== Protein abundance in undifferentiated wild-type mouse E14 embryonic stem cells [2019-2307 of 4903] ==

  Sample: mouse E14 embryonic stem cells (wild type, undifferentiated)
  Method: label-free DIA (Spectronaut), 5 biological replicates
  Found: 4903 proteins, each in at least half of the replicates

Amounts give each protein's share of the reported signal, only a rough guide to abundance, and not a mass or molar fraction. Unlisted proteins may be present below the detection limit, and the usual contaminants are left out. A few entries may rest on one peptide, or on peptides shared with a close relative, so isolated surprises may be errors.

2019. Ecpas Proteasome adapter and scaffold protein ECM29	46 ppm
2020. Dhx36 ATP-dependent DNA/RNA helicase DHX36	46 ppm
2021. Bltp2 Bridge-like lipid transfer protein family member 2	46 ppm
2022. Pdk1 [Pyruvate dehydrogenase (acetyl-transferring)] kinase isozyme 1, mitochondrial	46 ppm
2023. Rabggta Geranylgeranyl transferase type-2 subunit alpha	46 ppm
2024. Nubp2 Cytosolic Fe-S cluster assembly factor NUBP2	46 ppm
2025. Apoe Apolipoprotein E	46 ppm
2026. Galc Galactocerebrosidase	46 ppm
2027. Map1b Microtubule-associated protein 1B	46 ppm
2028. Ehd4 EH domain-containing protein 4	46 ppm
2029. Csnk1e Casein kinase I isoform epsilon	46 ppm
2030. Ajuba LIM domain-containing protein ajuba	46 ppm
2031. Dnmt3l DNA (cytosine-5)-methyltransferase 3-like	46 ppm
2032. Metap1 Methionine aminopeptidase 1	46 ppm
2033. Pcm1 Pericentriolar material 1 protein	46 ppm
2034. Iars2 Isoleucine--tRNA ligase, mitochondrial	46 ppm
2035. Uba3 NEDD8-activating enzyme E1 catalytic subunit	46 ppm
2036. Rex1bd Required for excision 1-B domain-containing protein	46 ppm
2037. Ssu72 RNA polymerase II subunit A C-terminal domain phosphatase SSU72	46 ppm
2038. Kif15 Kinesin-like protein KIF15	46 ppm
2039. Mfap1 Microfibrillar-associated protein 1	45 ppm
2040. Pdcd2 Programmed cell death protein 2	45 ppm
2041. Xab2 Pre-mRNA-splicing factor SYF1	45 ppm
2042. Psme3ip1 PSME3-interacting protein	45 ppm
2043. Tpd52 Tumor protein D52	45 ppm
2044. Ccdc25 Coiled-coil domain-containing protein 25	45 ppm
2045. Tbcc Tubulin-specific chaperone C	45 ppm
2046. Ncln BOS complex subunit NCLN	45 ppm
2047. C4b Complement C4-B	45 ppm
2048. Elp2 Elongator complex protein 2	45 ppm
2049. Mybl2 Myb-related protein B	45 ppm
2050. Ddx50 ATP-dependent RNA helicase DDX50	45 ppm
2051. Dnaja3 DnaJ homolog subfamily A member 3, mitochondrial	45 ppm
2052. Cfap20 Cilia- and flagella-associated protein 20	45 ppm
2053. Guk1 Guanylate kinase	45 ppm
2054. E2f4 Transcription factor E2F4	45 ppm
2055. Orc2 Origin recognition complex subunit 2	45 ppm
2056. Pald1 Paladin	45 ppm
2057. Iqgap2 Ras GTPase-activating-like protein IQGAP2	45 ppm
2058. Chchd1 Small ribosomal subunit protein mS37	45 ppm
2059. Kpna1 Importin subunit alpha-5	45 ppm
2060. Wbp2 WW domain-binding protein 2	45 ppm
2061. Rhobtb3 Rho-related BTB domain-containing protein 3	45 ppm
2062. Ermp1 Endoplasmic reticulum metallopeptidase 1	45 ppm
2063. D8Ertd738e Leydig cell tumor 10 kDa protein homolog	45 ppm
2064. Mrpl49 Large ribosomal subunit protein mL49	45 ppm
2065. Usp15 Ubiquitin carboxyl-terminal hydrolase 15	44 ppm
2066. Larp7 La-related protein 7	44 ppm
2067. Hnrnpul1 Heterogeneous nuclear ribonucleoprotein U-like protein 1	44 ppm
2068. Endog Endonuclease G, mitochondrial	44 ppm
2069. Adi1 Acireductone dioxygenase	44 ppm
2070. Mta1 Metastasis-associated protein MTA1	44 ppm
2071. Ckap2 Cytoskeleton-associated protein 2	44 ppm
2072. Phax Phosphorylated adapter RNA export protein	44 ppm
2073. Pgrmc2 Membrane-associated progesterone receptor component 2	44 ppm
2074. Wac WW domain-containing adapter protein with coiled-coil	44 ppm
2075. Coa7 Cytochrome c oxidase assembly factor 7	44 ppm
2076. Nol7 U3 small nucleolar RNA-associated protein NOL7	44 ppm
2077. Mrps28 Small ribosomal subunit protein bS1m	44 ppm
2078. Fcf1 rRNA-processing protein FCF1 homolog	44 ppm
2079. Gfpt2 Glutamine--fructose-6-phosphate aminotransferase [isomerizing] 2	44 ppm
2080. Insrr Insulin receptor-related protein	44 ppm
2081. Ilkap Integrin-linked kinase-associated serine/threonine phosphatase 2C	44 ppm
2082. Ppa2 Inorganic pyrophosphatase 2, mitochondrial	44 ppm
2083. Hnrnpll Heterogeneous nuclear ribonucleoprotein L-like	44 ppm
2084. Alg5 Dolichyl-phosphate beta-glucosyltransferase	44 ppm
2085. Gid8 Glucose-induced degradation protein 8 homolog	44 ppm
2086. Fbxo9 F-box only protein 9	44 ppm
2087. Tmod3 Tropomodulin-3	44 ppm
2088. Hdac6 Protein deacetylase HDAC6	44 ppm
2089. Ist1 IST1 homolog	44 ppm
2090. Dctpp1 dCTP pyrophosphatase 1	44 ppm
2091. Gstm1 Glutathione S-transferase Mu 1	44 ppm
2092. Yy1 Transcriptional repressor protein YY1	44 ppm
2093. Cat Catalase	44 ppm
2094. Tubal3 Tubulin alpha chain-like 3	44 ppm
2095. Ssbp3 Single-stranded DNA-binding protein 3	44 ppm
2096. Txnl4a Thioredoxin-like protein 4A	44 ppm
2097. Rab23 Ras-related protein Rab-23	43 ppm
2098. Mapk14 Mitogen-activated protein kinase 14	43 ppm
2099. Incenp Inner centromere protein	43 ppm
2100. Plcb3 1-phosphatidylinositol 4,5-bisphosphate phosphodiesterase beta-3	43 ppm
2101. Agfg1 Arf-GAP domain and FG repeat-containing protein 1	43 ppm
2102. Yap1 Transcriptional coactivator YAP1	43 ppm
2103. Ppp6r3 Serine/threonine-protein phosphatase 6 regulatory subunit 3	43 ppm
2104. Orc5 Origin recognition complex subunit 5	43 ppm
2105. Pipox Peroxisomal sarcosine oxidase	43 ppm
2106. Trir Telomerase RNA component interacting RNase	43 ppm
2107. Lamtor1 Ragulator complex protein LAMTOR1	43 ppm
2108. Agtrap Type-1 angiotensin II receptor-associated protein	43 ppm
2109. Eif2b4 Translation initiation factor eIF2B subunit delta	43 ppm
2110. Mydgf Myeloid-derived growth factor	43 ppm
2111. Ugdh UDP-glucose 6-dehydrogenase	43 ppm
2112. Map7d2 MAP7 domain-containing protein 2	43 ppm
2113. Rilp Rab-interacting lysosomal protein	43 ppm
2114. Sap30bp SAP30-binding protein	43 ppm
2115. Gsn Gelsolin	43 ppm
2116. Tmem126a Transmembrane protein 126A	43 ppm
2117. Abcd3 ATP-binding cassette sub-family D member 3	43 ppm
2118. Rnf114 E3 ubiquitin-protein ligase RNF114	43 ppm
2119. Isy1 Pre-mRNA-splicing factor ISY1 homolog	43 ppm
2120. Polr1f DNA-directed RNA polymerase I subunit RPA43	43 ppm
2121. Pgam5 Serine/threonine-protein phosphatase PGAM5, mitochondrial	43 ppm
2122. Trappc3 Trafficking protein particle complex subunit 3	43 ppm
2123. Aen Apoptosis-enhancing nuclease	43 ppm
2124. Golga4 Golgin subfamily A member 4	43 ppm
2125. Snx12 Sorting nexin-12	43 ppm
2126. Pex14 Peroxisomal membrane protein PEX14	43 ppm
2127. Ppp2r2d Serine/threonine-protein phosphatase 2A 55 kDa regulatory subunit B delta isoform	43 ppm
2128. Gnas Guanine nucleotide-binding protein G(s) subunit alpha isoforms short	42 ppm
2129. Hk1 Hexokinase-1	42 ppm
2130. Stx12 Syntaxin-12	42 ppm
2131. Fundc2 FUN14 domain-containing protein 2	42 ppm
2132. Arl2 ADP-ribosylation factor-like protein 2	42 ppm
2133. Ndufb6 NADH dehydrogenase [ubiquinone] 1 beta subcomplex subunit 6	42 ppm
2134. Sdad1 Protein SDA1 homolog	42 ppm
2135. Iqgap1 Ras GTPase-activating-like protein IQGAP1	42 ppm
2136. Timm50 Mitochondrial import inner membrane translocase subunit TIM50	42 ppm
2137. Icam1 Intercellular adhesion molecule 1	42 ppm
2138. Cltb Clathrin light chain B	42 ppm
2139. Ndufb7 NADH dehydrogenase [ubiquinone] 1 beta subcomplex subunit 7	42 ppm
2140. Mphosph8 M-phase phosphoprotein 8	42 ppm
2141. Pitpnb Phosphatidylinositol transfer protein beta isoform	42 ppm
2142. Ddx10 Probable ATP-dependent RNA helicase DDX10	42 ppm
2143. Gmppb Mannose-1-phosphate guanylyltransferase catalytic subunit beta	42 ppm
2144. Jarid2 Protein Jumonji	42 ppm
2145. Fblim1 Filamin-binding LIM protein 1	42 ppm
2146. Ube3a Ubiquitin-protein ligase E3A	42 ppm
2147. Leo1 RNA polymerase-associated protein LEO1	42 ppm
2148. Naa20 N-alpha-acetyltransferase 20	42 ppm
2149. Lgals1 Galectin-1	42 ppm
2150. Qtrt1 Queuine tRNA-ribosyltransferase catalytic subunit 1	42 ppm
2151. Marcks Myristoylated alanine-rich C-kinase substrate	42 ppm
2152. Trmt1 tRNA (guanine(26)-N(2))-dimethyltransferase	42 ppm
2153. Eras GTPase ERas	42 ppm
2154. Decr1 2,4-dienoyl-CoA reductase [(3E)-enoyl-CoA-producing], mitochondrial	42 ppm
2155. Chordc1 Cysteine and histidine-rich domain-containing protein 1	42 ppm
2156. Prkci Protein kinase C iota type	42 ppm
2157. Get4 Golgi to ER traffic protein 4 homolog	42 ppm
2158. Thoc3 THO complex subunit 3	42 ppm
2159. Mrpl22 Large ribosomal subunit protein uL22m	41 ppm
2160. Mrpl44 Large ribosomal subunit protein mL44	41 ppm
2161. Prpf38a Pre-mRNA-splicing factor 38A	41 ppm
2162. Tubb3 Tubulin beta-3 chain	41 ppm
2163. Helb DNA helicase B	41 ppm
2164. Ppp1r10 Serine/threonine-protein phosphatase 1 regulatory subunit 10	41 ppm
2165. Hmox2 Heme oxygenase 2	41 ppm
2166. Cds2 Phosphatidate cytidylyltransferase 2	41 ppm
2167. Eif2b2 Translation initiation factor eIF2B subunit beta	41 ppm
2168. Cgn Cingulin	41 ppm
2169. Edc3 Enhancer of mRNA-decapping protein 3	41 ppm
2170. Myo1c Unconventional myosin-Ic	41 ppm
2171. Osgep tRNA N6-adenosine threonylcarbamoyltransferase	41 ppm
2172. Cnih4 Protein cornichon homolog 4	41 ppm
2173. Sall1 Sal-like protein 1	41 ppm
2174. Tsnax Translin-associated protein X	41 ppm
2175. Nudt3 Diphosphoinositol polyphosphate phosphohydrolase 1	41 ppm
2176. Lamtor4 Ragulator complex protein LAMTOR4	41 ppm
2177. Prune1 Exopolyphosphatase PRUNE1	41 ppm
2178. Tma16 Translation machinery-associated protein 16	41 ppm
2179. Mrpl4 Large ribosomal subunit protein uL4m	41 ppm
2180. Pef1 Peflin	41 ppm
2181. Adpgk ADP-dependent glucokinase	41 ppm
2182. Pcid2 PCI domain-containing protein 2	41 ppm
2183. Utp11 Probable U3 small nucleolar RNA-associated protein 11	41 ppm
2184. Mrpl39 Large ribosomal subunit protein mL39	41 ppm
2185. Acaca Acetyl-CoA carboxylase 1	41 ppm
2186. Creld2 Protein disulfide isomerase Creld2	40 ppm
2187. Ppp6r1 Serine/threonine-protein phosphatase 6 regulatory subunit 1	40 ppm
2188. Eri1 3'-5' exoribonuclease 1	40 ppm
2189. Slc25a20 Mitochondrial carnitine/acylcarnitine carrier protein	40 ppm
2190. Nubp1 Cytosolic Fe-S cluster assembly factor NUBP1	40 ppm
2191. Ndufa5 NADH dehydrogenase [ubiquinone] 1 alpha subcomplex subunit 5	40 ppm
2192. Gtpbp1 GTP-binding protein 1	40 ppm
2193. Cobl Protein cordon-bleu	40 ppm
2194. RtcA RNA 3'-terminal phosphate cyclase	40 ppm
2195. Pecr Peroxisomal trans-2-enoyl-CoA reductase	40 ppm
2196. Cep162 Centrosomal protein of 162 kDa	40 ppm
2197. Hint2 Adenosine 5'-monophosphoramidase HINT2	40 ppm
2198. Aip AH receptor-interacting protein	40 ppm
2199. Stk25 Serine/threonine-protein kinase 25	40 ppm
2200. Gtf2e2 General transcription factor IIE subunit 2	40 ppm
2201. Scoc Short coiled-coil protein	40 ppm
2202. Baiap2 BAR/IMD domain-containing adapter protein 2	40 ppm
2203. Mrpl46 Large ribosomal subunit protein mL46	40 ppm
2204. Cripto Teratocarcinoma-derived growth factor	40 ppm
2205. Zc3h15 Zinc finger CCCH domain-containing protein 15	40 ppm
2206. Mtx2 Metaxin-2	40 ppm
2207. Ppp4r1 Serine/threonine-protein phosphatase 4 regulatory subunit 1	40 ppm
2208. Zswim8 Zinc finger SWIM domain-containing protein 8	40 ppm
2209. Asah1 Acid ceramidase	40 ppm
2210. Zmat2 Zinc finger matrin-type protein 2	40 ppm
2211. Ppcs Phosphopantothenate--cysteine ligase	40 ppm
2212. Asph Aspartyl/asparaginyl beta-hydroxylase	40 ppm
2213. Pgm3 Phosphoacetylglucosamine mutase	40 ppm
2214. Pxdn Peroxidasin homolog	40 ppm
2215. Rbm38 RNA-binding protein 38	40 ppm
2216. Kif13a Kinesin-like protein KIF13A	40 ppm
2217. Thoc1 THO complex subunit 1	40 ppm
2218. Tcea3 Transcription elongation factor A protein 3	40 ppm
2219. Spcs1 Signal peptidase complex subunit 1	40 ppm
2220. Vma22 Vacuolar ATPase assembly protein VMA22	40 ppm
2221. Ndufs7 NADH dehydrogenase [ubiquinone] iron-sulfur protein 7, mitochondrial	40 ppm
2222. Hibadh 3-hydroxyisobutyrate dehydrogenase, mitochondrial	40 ppm
2223. Emc1 ER membrane protein complex subunit 1	40 ppm
2224. Cdca3 Cell division cycle-associated protein 3	40 ppm
2225. Stat3 Signal transducer and activator of transcription 3	40 ppm
2226. Ankrd28 Serine/threonine-protein phosphatase 6 regulatory ankyrin repeat subunit A	40 ppm
2227. Atad1 Outer mitochondrial transmembrane helix translocase	40 ppm
2228. Iws1 Protein IWS1 homolog	40 ppm
2229. Memo1 Protein MEMO1	40 ppm
2230. Glrx5 Glutaredoxin-related protein 5, mitochondrial	40 ppm
2231. Ctsz Cathepsin Z	40 ppm
2232. Eif1a Eukaryotic translation initiation factor 1A	39 ppm
2233. Bud31 Protein BUD31 homolog	39 ppm
2234. Hmbs Porphobilinogen deaminase	39 ppm
2235. Selenoh Selenoprotein H	39 ppm
2236. Mug1/Mug2 Murinoglobulin-1	39 ppm
2237. Git1 ARF GTPase-activating protein GIT1	39 ppm
2238. Nup58 Nucleoporin p58/p45	39 ppm
2239. Adgrl2 Adhesion G protein-coupled receptor L2	39 ppm
2240. Gdi1 Rab GDP dissociation inhibitor alpha	39 ppm
2241. Rbm10 RNA-binding protein 10	39 ppm
2242. Fdx1 Adrenodoxin, mitochondrial	39 ppm
2243. Trim24 Transcription intermediary factor 1-alpha	39 ppm
2244. Tsfm Elongation factor Ts, mitochondrial	39 ppm
2245. Rsrc2 Arginine/serine-rich coiled-coil protein 2	39 ppm
2246. Naa40 N-alpha-acetyltransferase 40	39 ppm
2247. Dhx29 ATP-dependent RNA helicase DHX29	39 ppm
2248. Cul7 Cullin-7	39 ppm
2249. Ap3d1 AP-3 complex subunit delta-1	39 ppm
2250. Nt5c2 Cytosolic purine 5'-nucleotidase	39 ppm
2251. Ddx49 Probable ATP-dependent RNA helicase DDX49	39 ppm
2252. Prps2 Ribose-phosphate pyrophosphokinase 2	39 ppm
2253. Pole3 DNA polymerase epsilon subunit 3	39 ppm
2254. Skic8 Superkiller complex protein 8	39 ppm
2255. Daxx Death domain-associated protein 6	39 ppm
2256. Rbm27 RNA-binding protein 27	39 ppm
2257. Pfkp ATP-dependent 6-phosphofructokinase, platelet type	39 ppm
2258. Armc8 Armadillo repeat-containing protein 8	38 ppm
2259. Cep131 Centrosomal protein of 131 kDa	38 ppm
2260. Aacs Acetoacetyl-CoA synthetase	38 ppm
2261. Tmem19 Transmembrane protein 19	38 ppm
2262. Rnf17 RING finger protein 17	38 ppm
2263. Ndufb11 NADH dehydrogenase [ubiquinone] 1 beta subcomplex subunit 11, mitochondrial	38 ppm
2264. Armc6 Armadillo repeat-containing protein 6	38 ppm
2265. Itsn1 Intersectin-1	38 ppm
2266. Rtf1 RNA polymerase-associated protein RTF1 homolog	38 ppm
2267. Ppil4 Peptidyl-prolyl cis-trans isomerase-like 4	38 ppm
2268. Zranb2 Zinc finger Ran-binding domain-containing protein 2	38 ppm
2269. Spout1 28S rRNA (uridine-N(3))-methyltransferase	38 ppm
2270. Fnta Protein farnesyltransferase/geranylgeranyltransferase type-1 subunit alpha	38 ppm
2271. Pak1 Serine/threonine-protein kinase PAK 1	38 ppm
2272. Ireb2 Iron-responsive element-binding protein 2	38 ppm
2273. Lonp2 Lon protease homolog 2, peroxisomal	38 ppm
2274. Rnaseh2b Ribonuclease H2 subunit B	38 ppm
2275. Cpox Oxygen-dependent coproporphyrinogen-III oxidase, mitochondrial	38 ppm
2276. Slc25a1 Tricarboxylate transport protein, mitochondrial	38 ppm
2277. Czib CXXC motif containing zinc binding protein	38 ppm
2278. Cdca7l Cell division cycle-associated 7-like protein	38 ppm
2279. Tmed10 Transmembrane emp24 domain-containing protein 10	38 ppm
2280. Dst Dystonin	38 ppm
2281. Stk24 Serine/threonine-protein kinase 24	38 ppm
2282. Poldip2 Polymerase delta-interacting protein 2	38 ppm
2283. Dhrs7b Dehydrogenase/reductase SDR family member 7B	38 ppm
2284. Wasf2 Actin-binding protein WASF2	38 ppm
2285. Thumpd3 tRNA (guanine(6)-N(2))-methyltransferase THUMP3	38 ppm
2286. Palm3 Paralemmin-3	38 ppm
2287. Esyt1 Extended synaptotagmin-1	37 ppm
2288. Tle4 Transducin-like enhancer protein 4	37 ppm
2289. Psrc1 Proline/serine-rich coiled-coil protein 1	37 ppm
2290. Rhot1 Mitochondrial Rho GTPase 1	37 ppm
2291. Ensa Alpha-endosulfine	37 ppm
2292. Cks2 Cyclin-dependent kinases regulatory subunit 2	37 ppm
2293. Ndufa7 NADH dehydrogenase [ubiquinone] 1 alpha subcomplex subunit 7	37 ppm
2294. Degs1 Sphingolipid delta(4)-desaturase DES1	37 ppm
2295. Gab1 GRB2-associated-binding protein 1	37 ppm
2296. Ubr5 E3 ubiquitin-protein ligase UBR5	37 ppm
2297. Unc45a Protein unc-45 homolog A	37 ppm
2298. Mob1b/Mob1a MOB kinase activator 1B	37 ppm
2299. Lamtor5 Ragulator complex protein LAMTOR5	37 ppm
2300. Supv3l1 ATP-dependent RNA helicase SUPV3L1, mitochondrial	37 ppm
2301. Dhx33 ATP-dependent RNA helicase DHX33	37 ppm
2302. Lin7c Protein lin-7 homolog C	37 ppm
2303. Dpm1 Dolichol-phosphate mannosyltransferase subunit 1	37 ppm
2304. Phf23 PHD finger protein 23	37 ppm
2305. Ptgr1 Prostaglandin reductase 1	37 ppm
2306. Ero1a ERO1-like protein alpha	37 ppm
2307. Pitpna Phosphatidylinositol transfer protein alpha isoform	37 ppm